== Saccharomyces cerevisiae FMP40 (Protein adenylyltransferase SelO, mitochondrial) ==

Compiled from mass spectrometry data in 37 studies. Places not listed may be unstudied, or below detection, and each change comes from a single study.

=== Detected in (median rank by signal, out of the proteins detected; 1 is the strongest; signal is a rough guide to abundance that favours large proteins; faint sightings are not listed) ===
cultured cells; #1800 of 3600 (29 studies, middle half 1200 to 2400)

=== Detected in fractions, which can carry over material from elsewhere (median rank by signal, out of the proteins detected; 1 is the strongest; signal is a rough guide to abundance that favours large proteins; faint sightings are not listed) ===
cultured cells, mitochondria; #470 of 2800 (3 studies, 190 to 1100)

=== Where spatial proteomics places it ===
mitochondrion; yeast cells

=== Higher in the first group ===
stationary phase vs logarithmic phase, both in YPD medium [Saccharomyces cerevisiae cells]: quantified only in YPD stationary (n=2)
tunicamycin (4 h) vs untreated [wild-type Saccharomyces cerevisiae cells grown in SCD medium]: quantified only in WT tunicamycin 4 h (n=4)
tunicamycin (4 h) vs untreated, in rpn4 deletion cells [wild-type Saccharomyces cerevisiae cells grown in SCD medium]: 2.5-fold (n=4)
2 h glycerol at 37°C vs glucose, wild type [Saccharomyces cerevisiae BY4741 cells]: 1.6-fold (n=4)
2 ug/ml tunicamycin (3 h) vs untreated [whole-cell homogenate of Saccharomyces cerevisiae (strain SSY122) cells grown in SCD medium]: quantified only in tunicamycin (n=3)

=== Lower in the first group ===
2 h recovery vs YPE growth, wild type [Saccharomyces cerevisiae cells]: 1.6-fold (n=3)
rrp6 deletion vs wild type, both naive [Saccharomyces cerevisiae BY4741 rrp6 deletion cells vs Saccharomyces cerevisiae BY4741 wild-type cells]: 3.9-fold (n=4)
pho81 deletion vs wild type, both under phosphate starvation [Saccharomyces cerevisiae W303-derived yeast cells]: 2.8-fold (n=3)
atg13 pho81 double deletion vs wild type, both under phosphate starvation [Saccharomyces cerevisiae W303-derived yeast cells]: 2.5-fold (n=3)

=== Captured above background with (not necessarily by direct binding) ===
microcystin-LR beads (rapamycin-treated cells) vs empty beads [pull-downs from Saccharomyces cerevisiae cell lysates]: 2.6-fold (n=3)
microcystin-LR beads (exponentially growing cells) vs empty beads [pull-downs from Saccharomyces cerevisiae cell lysates]: 2.3-fold (n=3)